## BRI3BP, BRI3 binding protein, Sus scrofa

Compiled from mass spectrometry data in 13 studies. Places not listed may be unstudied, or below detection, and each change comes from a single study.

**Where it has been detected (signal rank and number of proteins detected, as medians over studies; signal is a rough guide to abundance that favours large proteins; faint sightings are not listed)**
* ileum; rank 280 of 3300 (1 study)
* jejunum; rank 370 of 3500 (1 study)
* proximal colon; rank 440 of 3500 (1 study)
* pancreatic ductal organoids; rank 1100 of 8300 (1 study)
* sperm; rank 610 of 1800 (1 study)
* liver; rank 1100 of 5600 (1 study)
* sperm; rank 630 of 1700 (1 study)
* duodenum; rank 1000 of 3500 (1 study)
* distal colon; rank 1000 of 3200 (1 study)
* granulosa cells; rank 1200 of 3100 (1 study)
* pituitary gland; rank 2000 of 6400 (1 study)
* stomach fundus; rank 1400 of 2400 (1 study)
* kidney; rank 1700 of 3300 (1 study)
* anterior pituitary cells; rank 2400 of 6400 (1 study)
* pancreas; rank 3400 of 6500 (2 studies, 3000 to 3900)
* endometrium; rank 3100 of 5100 (1 study)
* lung; rank 3400 of 6100 (1 study)

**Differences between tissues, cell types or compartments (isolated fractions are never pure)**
* gastrointestinal mucus of adult pig; jejunum vs proximal colon: 1.5x higher (n=3)